Title: 5-Methyl-2'-deoxycytidine

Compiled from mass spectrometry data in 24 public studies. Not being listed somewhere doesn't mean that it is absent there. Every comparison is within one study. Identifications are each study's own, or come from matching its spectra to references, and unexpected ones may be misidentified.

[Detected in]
  cecal contents (Mus musculus) — 4 studies
  blood plasma (Mus musculus) — 4 studies
  feces (Mus musculus) — 2 studies
  blood serum (Mus musculus) — 2 studies
  cecum (Mus musculus) — 2 studies
  right ventricle (Rattus norvegicus) — 2 studies
  fruit (Eriobotrya japonica) — 1 study
  feces (Homo sapiens) — 1 study
  feces (Mus musculus with Bacteroides acidifaciens) — 1 study
  feces (Mus musculus with Clostridia) — 1 study
  feces (Mus musculus with Escherichia coli) — 1 study
  cecal contents (Mus musculus with Clostridioides difficile) — 1 study
  lung (Mus musculus) — 1 study
  liver (Mus musculus) — 1 study
  blood plasma (Mus musculus with Plasmodium chabaudi) — 1 study
  cecum (Mus musculus with Escherichia coli) — 1 study
  cecal contents (Mus musculus with Eggerthella lenta) — 1 study
  large intestine contents (Mus musculus) — 1 study
  large intestine contents (Mus musculus with Eggerthella lenta) — 1 study
  small intestine contents (Mus musculus) — 1 study
  small intestine contents (Mus musculus with Eggerthella lenta) — 1 study
  heart (Mus musculus) — 1 study
  stomach contents (Mus musculus) — 1 study
  proximal small intestine contents (Mus musculus) — 1 study
  mid small intestine contents (Mus musculus) — 1 study
  distal small intestine contents (Mus musculus) — 1 study
  colon contents (Mus musculus) — 1 study
  rumen fluid (Ovis aries) — 1 study
  liver (Rattus norvegicus) — 1 study
  hippocampus (Rattus norvegicus) — 1 study
  small intestine contents (microbial community with Mus musculus) — 1 study
  cecal contents (microbial community with Mus musculus) — 1 study
  feces (microbial community with Mus musculus) — 1 study

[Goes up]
  fiber-rich vs fiber-free diet, both germ-free, in cecal contents of germ-free BALB/c mice: 1.9-fold (n=4)
  amoxicillin vs vehicle, in luminal contents of the mid small intestine of C57BL/6 mice: 2.2-fold (n=6)
  monocrotaline with vehicle vs control, in right ventricular free wall of adult male rats: 1.9-fold (n=10)

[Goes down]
  30 h after C. difficile challenge vs before challenge, in cecal content of cefoperazone-treated adult C57BL/6 mice: 3.9-fold (n=7)
  14SM colonization vs germ-free, both on fiber-free diet, in cecal contents of BALB/c mice colonized with a 14-member synthetic human gut microbiota vs cecal contents of germ-free BALB/c mice: quantified only in GF fiber-free (n=4)
  14SM colonization vs germ-free, both on fiber-rich diet, in cecal contents of BALB/c mice colonized with a 14-member synthetic human gut microbiota vs cecal contents of germ-free BALB/c mice: quantified only in GF fiber-rich (n=4)
  amoxicillin vs vehicle, in luminal contents of the colon of C57BL/6 mice: 1.6-fold (n=5)
  Escherichia coli colonization vs germ-free, in feces of germ-free C57BL/6 mice: 1.9-fold (n=3)
  SC144 vs vehicle, both in monocrotaline rats, in right ventricular free wall of adult male rats: 1.7-fold (n=10)